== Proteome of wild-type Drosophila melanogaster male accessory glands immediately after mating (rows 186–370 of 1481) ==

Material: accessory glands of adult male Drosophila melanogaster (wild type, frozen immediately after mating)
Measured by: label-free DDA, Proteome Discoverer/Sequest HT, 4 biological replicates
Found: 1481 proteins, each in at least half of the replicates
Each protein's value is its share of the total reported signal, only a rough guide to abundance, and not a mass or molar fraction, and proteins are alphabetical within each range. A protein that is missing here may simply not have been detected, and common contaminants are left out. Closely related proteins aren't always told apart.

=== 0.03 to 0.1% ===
Gene,Accession,Protein name
14-3-3epsilon,P92177,14-3-3 protein epsilon
14-3-3zeta,P29310,14-3-3 protein zeta
Acon,Q9VIE8,"Aconitate hydratase, mitochondrial"
Acp29AB,O46197,Accessory gland protein Acp29AB
Acp62F,O46202,Accessory gland protein Acp62F
Acsl,A1Z7H3,"Acyl-CoA synthetase long-chain, isoform C"
Aldh,Q9VLC5,Aldehyde dehydrogenase
apolpp,Q9V496,Apolipophorins
Ar1,M9PF61,Aldo-keto reductase 1B
ATPsyn-Cf6,D1Z3A2,"ATP synthase-coupling factor 6, mitochondrial"
ATPsynB,Q94516,"ATP synthase subunit b, mitochondrial"
ATPsynF,Q9W141,"Putative ATP synthase subunit f, mitochondrial"
bero,Q9VII1,UPAR/Ly6 domain-containing protein bero
BEST:LD29996,Q9VNA3,GH21273p
betaCOP,P45437,Coatomer subunit beta
betaTub56D,Q24560,Tubulin beta-1 chain
bt,Q7KQP6,"Bent, isoform C"
CaBP1,Q9V438,Protein disulfide-isomerase A6 homolog
CG10664,Q9VIQ8,"Cytochrome c oxidase subunit 4, isoform A"
CG11015,Q9VMB9,"Cytochrome c oxidase subunit 5B, isoform A"
CG1104,A0A0B4K6K7,E3 UFM1-protein ligase 1 homolog
CG11112,A8DY52,Uncharacterized protein
CG11598,Q0KI77,Lipase
CG11608,Q9VG47,Lipase
CG13639,A0A0B4K6K4,Uncharacterized protein
CG13759,Q9W4Y1,"Arylalkylamine N-acetyltransferase-like 7, isoform A"
CG15117,A0A0B4LFU6,Beta-glucuronidase
CG17242,Q9VQA3,trypsin
CG18231,Q9VVQ7,P4Hc domain-containing protein
CG2918,O46067,EG:25E8.1 protein
CG30291,Q95SK3,CDK5RAP3 protein homolog
CG30488,Q4V3Y4,"Antares, isoform A"
CG32199,Q9VVQ9,Procollagen-proline 4-dioxygenase
CG3321,O77134,"ATP synthase subunit e, mitochondrial"
CG3640,Q9W129,SCP domain-containing protein
CG43056,M9ND23,Uncharacterized protein
CG4389,Q9V397,Enoyl-CoA hydratase
CG5355,Q9VKW5,Post-proline cleaving enzyme
CG6168,Q9VTH7,Glutaminyl-peptide cyclotransferase
CG6543,Q7JR58,"Enoyl-CoA hydratase, short chain 1, isoform A"
CG7834,Q0KHZ6,Electron transfer flavoprotein subunit beta
CG7920,Q9VAC1,Acetyl-CoA deacylase
Chc,X2JC31,Clathrin heavy chain
cher,A0A0B4KHN1,"Cheerio, isoform O"
Cont,Q9VN14,Contactin
COX7A,Q9VHS2,"Cytochrome c oxidase subunit 7A, mitochondrial"
Crc,Q53YH3,Calreticulin
Cs1,Q9W401,"Probable citrate synthase, mitochondrial"
CT28495,Q9VG23,GH22994p
cype,Q9VMS1,"Cyclope, isoform A"
Cyt-b5,Q9V4N3,Cytochrome b5
deltaCOP,Q9W555,Coatomer subunit delta
Dmel\CG11151,Q9VY92,GEO07753p1
Dmel\CG1486,Q9VRG8,Pyridoxal-dependent decarboxylase domain-containing protein 1
Dmel\CG1737,Q9VZ00,FI19420p1
Dmel\CG34033,Q6IGS3,HDC05479
Dmel\CG34130,Q0KI07,trypsin
eEF5,Q9GU68,Eukaryotic translation initiation factor 5A
Ef1beta,A0A0B4LFL3,"Eukaryotic translation elongation factor 1 beta, isoform C"
eIF3a,Q9VN25,Eukaryotic translation initiation factor 3 subunit A
eIF4A,Q02748,Eukaryotic initiation factor 4A
epsilonCOP,Q9Y0Y5,Coatomer subunit epsilon
Est-6,P08171,Esterase-6
Ggt-1,Q9VWT3,"Gamma-glutamyl transpeptidase, isoform A"
Got2,Q9VQ61,Aspartate aminotransferase
Hmu,Q9VB46,Adipocyte plasma membrane-associated protein Hemomucin
Idh,Q7KUB1,Isocitrate dehydrogenase
Idh3a,Q9VWH4,"Probable isocitrate dehydrogenase [NAD] subunit alpha, mitochondrial"
Jafrac1,X2JF59,"Thioredoxin peroxidase 1, isoform C"
l(1)G0230,Q9W2X6,"ATP synthase, delta subunit, isoform A"
l(2)03709,Q0E924,Prohibitin
larp,Q9VAW5,La-related protein 1
Mcad,Q9VSA3,"Medium-chain specific acyl-CoA dehydrogenase, mitochondrial"
Mdh2,Q9VEB1,Malate dehydrogenase
Mgat1,Q60GL7,"Alpha1,3-mannose beta1,2-N-acetylglucosaminyltransferase 1"
Msr-110,Q8IQ63,"Msr-110, isoform C"
Mtpbeta,Q9W1H8,acetyl-CoA C-acyltransferase
ND-75,Q94511,"NADH-ubiquinone oxidoreductase 75 kDa subunit, mitochondrial"
ND-MLRQ,Q8SYJ2,GEO09626p1
Ndg,A1Z877,Nidogen
Nplp2,A0A0S0WH10,"Neuropeptide-like 2, isoform C"
NTPase,Q9VQI8,nucleoside diphosphate phosphatase
NUCB1,Q9VVK7,Nucleobindin 1
Obp56f,Q7KE32,IP02289p
p24-1,Q9VYT6,"P24-related-1, isoform A"
Pgk,Q01604,Phosphoglycerate kinase
PH4alphaNE3,Q961I8,Procollagen-proline 4-dioxygenase
Ppn,Q868Z9,Papilin
Prx2540-2,Q7JX87,Peroxiredoxin 2540-2
Psa,Q8IRH0,Puromycin-sensitive aminopeptidase
Pyk,O62619,Pyruvate kinase
Rab1,O18332,FI01544p
regucalcin,Q9VYR1,Regucalcin homologue
RpL30,Q9VJ19,60S ribosomal protein L30
RpL35A,Q9VNB9,60S ribosomal protein L35a
RpL36A,Q9VLT7,IP17351p
RpL37A,Q9VMU4,Large ribosomal subunit protein eL43
RpL38,Q9W5N2,Large ribosomal subunit protein eL38
RpLP2,P05389,Large ribosomal subunit protein P2
RpS15,A1ZAH8,40S ribosomal protein S15
RpS20,P55828,Small ribosomal subunit protein uS10
RpS26,P13008,Small ribosomal subunit protein eS26
RpS27A,P15357,Ubiquitin-ribosomal protein eS31 fusion protein
RpS29,A0A0C4DHE8,40S ribosomal protein S29
Sec61alpha,Q8STG9,DSec61alpha
Sfp33A3,E1JHG2,GEO13384p1
Sfp35C,D1Z365,RT04067p
Slh,Q24179,Protein sly1 homolog
sls,M9PBJ0,"Sallimus, isoform X"
Spase22-23,A0A0B4K7R1,Signal peptidase complex subunit 3
Spn75F,Q3HKQ3,Male accessory gland protein
sqd,A0A0B4K6U6,"Squid, isoform E"
SrpRalpha,Q9U5L1,Signal recognition particle receptor subunit alpha homolog
sta,P38979,Small ribosomal subunit protein uS2
Swim,Q7JWQ7,RE01730p
Tango1,Q9VMA7,Transport and Golgi organization protein 1
Tapdelta,Q7KLX3,Signal sequence receptor subunit delta
TM9SF4,Q9V3N6,Transmembrane 9 superfamily member
Tps1,Q9Y119,BcDNA.GH08860
TRAM,Q9W5C2,Translocating chain-associated membrane protein
Tsf1,Q9VWV6,Transferrin
twr,O97066,Signal peptidase complex catalytic subunit SEC11
Uggt,Q09332,UDP-glucose:glycoprotein glucosyltransferase
up,M9PHR2,"Upheld, isoform O"
Vha55,E1JIJ5,Vacuolar proton pump subunit B

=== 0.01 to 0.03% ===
Symbol,Accession,Protein name
Acp26Ab,X2J8T8,"Accessory gland protein 26Ab, isoform C"
Ak1,Q8IQG9,Adenylate kinase 1
anon-WO0140519.48,Q9VFN5,"10 kDa heat shock protein, mitochondrial"
beta-PheRS,Q9VCA5,Phenylalanine--tRNA ligase beta subunit
Cat,P17336,Catalase
Catsup,Q9V3A4,Protein catecholamines up
CG10576,Q9VRP2,"Uncharacterized protein, isoform A"
CG11828,Q9VAR7,P4Hc domain-containing protein
CG12140,Q7JWF1,Electron transfer flavoprotein-ubiquinone oxidoreductase
CG14235,Q9VWD1,Cytochrome c oxidase subunit
CG1440,A8JV22,Bleomycin hydrolase
CG18067,A1ZBU8,"Uncharacterized protein, isoform A"
CG31021,Q8IMH8,P4Ha_N domain-containing protein
CG3523,Q9VQL7,3-hydroxyacyl-[acyl-carrier-protein] dehydratase
CG43101-RA,F0JAR5,MIP29410p1
CG43254,A0A0B4K6L2,"Uncharacterized protein, isoform A"
CG4769,Q9VRL0,"Cytochrome c1, isoform A"
CG5214,Q9VGQ1,"Dihydrolipoyllysine-residue succinyltransferase component of 2-oxoglutarate dehydrogenase complex, mitochondrial"
CG6206,Q9VKV1,Alpha-mannosidase
CG7580,Q9VVH5,Complex III subunit 8
cora,Q9V8R9,Protein 4.1 homolog
Dmel\CG10029,Q9VI96,MIP10555p
Dmel\CG12828,A8DY51,MIP11594p
eEF1delta,Q9VL18,Probable elongation factor 1-delta
eIF4G,A8DZ29,"Eukaryotic translation initiation factor 4G1, isoform B"
Eno,E1JHR5,2-phospho-D-glycerate hydro-lyase
Fatp,Q9VKU1,"Fatty acid transport protein 1, isoform A"
Galk,Q95U34,GH11113p
garz,A1Z8W8,"Gartenzwerg, isoform B"
gho,M9PC99,"Secretory 24CD, isoform C"
GM130,Q9W289,Golgi matrix protein 130 kD
Gpdh1,P13706,"Glycerol-3-phosphate dehydrogenase [NAD(+)], cytoplasmic"
l(2)37Cc,A0A023GQA5,Prohibitin
Mcr,Q9VLT3,LD23292p
Mdh1,Q9VKX2,Malate dehydrogenase
Nrg,M9NEZ5,"Neuroglian, isoform G"
Nrx-IV,Q8IQH0,FI12817p
Obp44a,Q7K084,"Odorant-binding protein 44a, isoform A"
OstStt3,Q9XZ53,Dolichyl-diphosphooligosaccharide--protein glycotransferase
Pdhb,Q7K5K3,"Pyruvate dehydrogenase E1 component subunit beta, mitochondrial"
Pgi,P52029,Glucose-6-phosphate isomerase
Prx4,Q9V3Q4,thioredoxin-dependent peroxiredoxin
Prx5,Q960M4,Peroxiredoxin-5
Pvr,Q7KTI8,"PDGF-and VEGF-receptor related, isoform E"
RFeSP,Q9VQ29,"Cytochrome b-c1 complex subunit Rieske, mitochondrial"
RpL17,X2JIQ5,60S ribosomal protein L17
RpL34b,Q9VHE5,60S ribosomal protein L34
RpL36,X2JC35,60S ribosomal protein L36
RpS12,P80455,Small ribosomal subunit protein eS12
Sar1,Q9VD29,small monomeric GTPase
scpr-C,Q8T3W8,Venom allergen-1
shv,Q9VPQ2,DnaJ homolog shv
skap,A0A0B4JCW4,Succinate--CoA ligase
Sod1,P61851,Superoxide dismutase [Cu-Zn]
Sply,Q9V7Y2,Sphingosine-1-phosphate lyase
Srp54k,Q9V3D9,Signal recognition particle 54 kDa protein
Srp68,Q9VSS2,Signal recognition particle subunit SRP68
SsRbeta,Q9VUZ0,Translocon-associated protein subunit beta
Vha68-2,A4V0N4,H(+)-transporting two-sector ATPase
wupA,M9PJQ5,"Wings up A, isoform K"